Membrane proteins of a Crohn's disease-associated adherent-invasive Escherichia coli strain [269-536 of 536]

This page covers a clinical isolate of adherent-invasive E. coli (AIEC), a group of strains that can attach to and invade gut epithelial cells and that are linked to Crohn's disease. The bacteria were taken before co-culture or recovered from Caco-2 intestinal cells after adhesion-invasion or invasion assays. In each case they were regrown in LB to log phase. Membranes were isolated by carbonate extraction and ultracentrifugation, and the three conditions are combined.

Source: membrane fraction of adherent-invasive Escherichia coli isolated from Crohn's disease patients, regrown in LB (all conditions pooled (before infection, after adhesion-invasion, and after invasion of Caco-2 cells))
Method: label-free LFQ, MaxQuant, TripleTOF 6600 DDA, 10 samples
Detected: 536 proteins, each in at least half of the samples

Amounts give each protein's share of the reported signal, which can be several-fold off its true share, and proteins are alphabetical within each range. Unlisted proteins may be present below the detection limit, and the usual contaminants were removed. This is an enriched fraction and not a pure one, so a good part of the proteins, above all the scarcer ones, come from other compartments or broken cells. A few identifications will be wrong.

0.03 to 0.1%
KZO60734.1, DNA helicase
KZO60735.1, quinone oxidoreductase
KZO60782.1, tRNA(ANN) t(6)A37 threonylcarbamoyladenosine modification protein
KZO60790.1, large-conductance mechanosensitive channel
KZO60800.1, preprotein translocase subunit SecY
KZO60802.1, 50S ribosomal protein L30
KZO60833.1, ATP F0F1 synthase subunit C
KZO60887.1, thioredoxin
KZO61087.1, leucine-responsive transcriptional regulator
KZO61158.1, fermentation/respiration switch protein
KZO61205.1, C-lysozyme inhibitor
KZO61254.1, 3-dehydroquinate synthase
KZO61274.1, shikimate kinase
KZO61275.1, Hsp33-like chaperonin
KZO61320.1, heat shock protein IbpA
KZO61330.1, membrane protein insertase
KZO61408.1, 2-amino-3-ketobutyrate CoA ligase
KZO61414.1, hypothetical protein AAW06_18385
KZO61420.1, lactate dehydrogenase
KZO61497.1, cellulose synthase
KZO61513.1, PTS system mannitol-specific transporter subunit IICBA
KZO61540.1, universal stress protein UspD
KZO61629.1, membrane protein
KZO61662.1, glycerol-3-phosphate transporter membrane protein
KZO61673.1, aspartate-semialdehyde dehydrogenase
KZO61674.1, glycogen branching protein
KZO61723.1, quinone oxidoreductase
KZO61756.1, ribosome hibernation promoting factor HPF
KZO61761.1, D-arabinose 5-phosphate isomerase
KZO61768.1, UDP-N-acetylglucosamine 1-carboxyvinyltransferase
KZO61773.1
KZO61778.1, phosphoglucosamine mutase
KZO61830.1, phospholipid ABC transporter substrate-binding protein
KZO61851.1, periplasmic protein
KZO61857.1, deoxyribose-phosphate aldolase
KZO61900.1, carbamoyl phosphate synthase small subunit
KZO61918.1, peptidylprolyl isomerase
KZO61935.1, transcriptional regulator
KZO61953.1, hypothetical protein AAW06_15105
KZO61970.1, hypoxanthine phosphoribosyltransferase
KZO62005.1, methionine aminopeptidase
KZO62009.1, ribosome recycling factor
KZO62017.1, UDP-N-acetylglucosamine acyltransferase
KZO62031.1, membrane protein
KZO62069.1, signal recognition particle
KZO62086.1, hydroxyglutarate oxidase
KZO62087.1, succinate-semialdehyde dehydrogenase
KZO62109.1, transcriptional repressor MprA
KZO62137.1, hydrogenase 3 large subunit
KZO62157.1, sulfate adenylyltransferase subunit 1
KZO62171.1, (p)ppGpp synthetase
KZO62205.1, thymidylate synthase
KZO62286.1, ribose 5-phosphate isomerase
KZO62315.1, signal peptidase I
KZO62329.1, nitrogen regulatory protein P-II 1
KZO62340.1, inositol monophosphatase
KZO62350.1, 3-mercaptopyruvate sulfurtransferase
KZO62376.1, dihydrodipicolinate synthase
KZO62377.1, lipoprotein
KZO62411.1, short-chain dehydrogenase
KZO62444.1, ABC transporter permease
KZO62467.1, acetyl-CoA carboxylase subunit beta
KZO62486.1, hypothetical protein AAW06_12190
KZO62491.1, NADH:ubiquinone oxidoreductase subunit A
KZO62492.1, NADH dehydrogenase
KZO62495.1, NADH:ubiquinone oxidoreductase
KZO62499.1, NADH:ubiquinone oxidoreductase subunit L
KZO62527.1, glycerol-3-phosphate dehydrogenase
KZO62528.1, sn-glycerol-3-phosphate transporter
KZO62544.1, transcriptional regulator
KZO62628.1, GTP-binding protein Der
KZO62653.1, excinuclease ABC subunit A, partial
KZO62654.1, single-stranded DNA-binding protein
KZO62709.1, C4-dicarboxylate transporter
KZO62731.1, phosphatidylserine decarboxylase
KZO62739.1
KZO62775.1, peptidylprolyl isomerase
KZO62782.1, adenosine-3(2),5-bisphosphate nucleotidase
KZO62793.1, UDP-N-acetylmuramate:L-alanyl-gamma-D-glutamyl-meso-diaminopimelate ligase
KZO62822.1, ribosome-binding factor A
KZO62832.1, acetyltransferase
KZO62838.1, membrane protein
KZO62874.1, glucuronate isomerase
KZO62912.1, membrane protein
KZO62946.1, aldehyde reductase
KZO62966.1, glutathionylspermidine synthase
KZO62982.1, malate synthase
KZO63004.1, polysialic acid transporter
KZO63105.1, cytidylate kinase
KZO63107.1, integration host factor subunit beta
KZO63169.1, DNA-binding protein
KZO63205.1, lipoprotein
KZO63226.1, malonyl CoA-ACP transacylase
KZO63237.1, penicillin-binding protein
KZO63239.1, NADH dehydrogenase
KZO63244.1, transcription-repair coupling factor
KZO63247.1, lipoprotein ABC transporter ATP-binding protein
KZO63255.1, peptidase T
KZO63269.1, cell division topological specificity factor MinE
KZO63297.1, prop expression regulator
KZO63298.1, carboxy-terminal protease
KZO63301.1, transcriptional regulator
KZO63321.1, membrane protein
KZO63345.1, glucose-6-phosphate 1-epimerase
KZO63351.1, oxidoreductase
KZO63352.1, selenophosphate synthetase
KZO63377.1, L-cystine transporter tcyP
KZO63381.1, hypothetical protein AAW06_07460
KZO63383.1, 6-phosphofructokinase
KZO63386.1, threonine--tRNA ligase
KZO63418.1, cysteine desulfurase
KZO63438.1, superoxide dismutase
KZO63443.1, N-ethylmaleimide reductase
KZO63467.1, 7-alpha-hydroxysteroid dehydrogenase
KZO63480.1, NAD(P) transhydrogenase subunit alpha
KZO63581.1, beta-D-glucoside glucohydrolase
KZO63598.1, antiporter
KZO63703.1, chaperone protein HchA
KZO63739.1, cystine transporter subunit
KZO63790.1, amino acid dehydrogenase
KZO63837.1, membrane protein
KZO63842.1, hypothetical protein AAW06_04505
KZO63951.1, FMN-dependent NADH-azoreductase
KZO63957.1, glyceraldehyde-3-phosphate dehydrogenase
KZO64003.1, glutamate decarboxylase, partial
KZO64073.1, aldehyde oxidase
KZO64150.1, oxidoreductase
KZO64157.1, nucleotide-binding protein
KZO64167.1, transcriptional regulator HU subunit alpha
KZO64199.1, cation:proton antiport protein
KZO64205.1, copper-transporting ATPase
KZO64214.1, protease
KZO64290.1, lipoyl synthase
KZO64298.1, LPS biosynthesis protein
KZO64348.1, succinate dehydrogenase
KZO64361.1, translocation protein TolB
KZO64370.1, galactose-1-phosphate uridylyltransferase
KZO64382.1, acyl-CoA thioesterase
KZO64403.1, glycosyl transferase
KZO64412.1, glutamine ABC transporter ATP-binding protein
KZO64417.1, membrane protein
KZO64465.1, hypothetical protein AAW06_02685
KZO64468.1, pyruvate dehydrogenase

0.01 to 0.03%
KZO60723.1, maltose/maltodextrin transporter ATP-binding protein
KZO60761.1, malate synthase
KZO60770.1, aspartate kinase
KZO60804.1, 50S ribosomal protein L18
KZO60806.1, 30S ribosomal protein S14
KZO60838.1, asparagine synthetase AsnA
KZO60883.1, peptidylprolyl isomerase
KZO60886.1, ATP-dependent RNA helicase RhlB
KZO60894.1, TDP-4-oxo-6-deoxy-D-glucose aminotransferase
KZO61082.1, dimethyl sulfoxide reductase
KZO61088.1, thioredoxin reductase
KZO61108.1, FMN reductase
KZO61133.1, flavin mononucleotide phosphatase
KZO61141.1, protoheme IX biogenesis protein
KZO61143.1, carboxymethylenebutenolidase
KZO61154.1, gamma-glutamyl phosphate reductase
KZO61157.1, transcriptional regulator
KZO61220.1, peptidylprolyl isomerase
KZO61341.1, phosphate transporter permease subunit PstC
KZO61413.1, phosphoglyceromutase
KZO61417.1, glycerol-3-phosphate dehydrogenase
KZO61481.1, bifunctional glyoxylate/hydroxypyruvate reductase B
KZO61531.1, transcriptional regulator
KZO61563.1, glycerol dehydrogenase
KZO61576.1, transcriptional regulator
KZO61619.1, phosphate transporter PitA
KZO61650.1, cell division protein FtsX
KZO61678.1, maltodextrin phosphorylase
KZO61733.1, serine endoprotease DegQ
KZO61764.1, ABC transporter permease
KZO61808.1, restriction endonuclease EcoEI subunit M
KZO61847.1, 16S rRNA methyltransferase
KZO61893.1, 30S ribosomal protein S20
KZO61919.1, LPS biosynthesis protein
KZO61937.1, 16S rRNA methyltransferase
KZO61939.1, UDP-N-acetylmuramoylalanyl-D-glutamate--2,6-diaminopimelate ligase
KZO61947.1, cell division protein FtsA
KZO61968.1, spermidine synthase
KZO61996.1, glutamate-1-semialdehyde aminotransferase
KZO62057.1, 23S rRNA pseudouridylate synthase
KZO62094.1, DNA-binding protein
KZO62206.1, diacylglyceryl transferase
KZO62258.1, 6-phospho-beta-glucosidase
KZO62263.1, proline aminopeptidase P II
KZO62284.1, pyrroloquinoline quinone biosynthesis protein
KZO62298.1, phosphatidylserine synthase
KZO62303.1, methyltransferase
KZO62325.1, phosphoribosylformylglycinamidine synthase
KZO62348.1, aminopeptidase B
KZO62354.1, 4-hydroxy-3-methylbut-2-en-1-yl diphosphate synthase
KZO62374.1, thiol peroxidase
KZO62464.1, semialdehyde dehydrogenase
KZO62489.1, aminotransferase
KZO62578.1, nucleoid-associated protein NdpA
KZO62726.1, fumarate reductase
KZO62753.1, isovaleryl-CoA dehydrogenase
KZO62795.1, peptidase PmbA
KZO62803.1, magnesium ABC transporter ATPase
KZO62814.1, lipopolysaccharide ABC transporter permease
KZO62896.1, formamidopyrimidine-DNA glycosylase
KZO62899.1, 30S ribosomal protein S21
KZO63035.1, hypothetical protein AAW06_10760
KZO63102.1, ribosomal protein S12 methylthiotransferase accessory factor YcaO
KZO63108.1, lipid transporter ATP-binding/permease
KZO63133.1, dihydroorotate dehydrogenase
KZO63150.1, hypothetical protein AAW06_05925
KZO63229.1, 3-oxoacyl-ACP synthase
KZO63350.1, protease 4
KZO63361.1, acetylornithine aminotransferase
KZO63395.1, glutathione peroxidase
KZO63413.1, hypothetical protein AAW06_07645
KZO63414.1, membrane protein
KZO63432.1, riboflavin synthase subunit alpha
KZO63452.1, pyridoxamine 5-phosphate oxidase
KZO63479.1, hypothetical protein AAW06_08080
KZO63501.1, dipeptidyl carboxypeptidase II
KZO63624.1, transcriptional regulator
KZO63634.1, polysaccharide export protein Wza
KZO63659.1, mannose-1-phosphate guanyltransferase
KZO63669.1, ATP phosphoribosyltransferase
KZO63700.1, AMP nucleosidase
KZO63773.1, arginyl-tRNA synthetase
KZO63815.1, transcriptional regulator NarL
KZO63829.1, peptide ABC transporter ATP-binding protein
KZO63850.1, DNA topoisomerase I
KZO63863.1, exoribonuclease II
KZO63948.1, lactate dehydrogenase
KZO63968.1, hypothetical protein AAW06_05320
KZO64105.1, S-(hydroxymethyl)glutathione dehydrogenase
KZO64122.1, pyrroline-5-carboxylate reductase
KZO64151.1, 1-deoxy-D-xylulose-5-phosphate synthase
KZO64192.1, adenine phosphoribosyltransferase
KZO64239.1, cysteine--tRNA ligase
KZO64315.1, (dimethylallyl)adenosine tRNA methylthiotransferase
KZO64319.1, N-acetylglucosamine-6-phosphate deacetylase
KZO64320.1, glucosamine-6-phosphate deaminase
KZO64339.1, metal-binding protein
KZO64349.1, succinate dehydrogenase
KZO64367.1, phospho-2-dehydro-3-deoxyheptonate aldolase
KZO64383.1, kinase inhibitor
KZO64413.1, glutamine ABC transporter permease
KZO64422.1, ABC transporter ATP-binding protein
KZO64440.1, glutathione S-transferase

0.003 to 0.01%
KZO60754.1, glutamate decarboxylase, partial
KZO60844.1, D-ribose transporter subunit RbsB
KZO61388.1, hypothetical protein AAW06_18220
KZO61448.1, formate dehydrogenase
KZO61772.1, 50S ribosomal protein L27
KZO61793.1, mannonate dehydratase
KZO61864.1, DNA repair protein RadA
KZO61881.1, threonine synthase
KZO62114.1, glutamate--cysteine ligase
KZO62148.1, lipoprotein NlpD
KZO62174.1, glucarate dehydratase
KZO62410.1, RpoE-regulated lipoprotein
KZO62421.1, PTS sugar transporter
KZO62547.1, membrane protein
KZO62611.1, sugar ABC transporter substrate-binding protein
KZO63154.1, hydrogenase
KZO63208.1, hypothetical protein AAW06_06340
KZO63737.1, flagellin
KZO63828.1, oligopeptide transporter ATP-binding component
KZO63952.1, ATP-dependent helicase HrpA
KZO64155.1, oxidative-stress-resistance chaperone
KZO64461.1, arginine transporter permease subunit ArtQ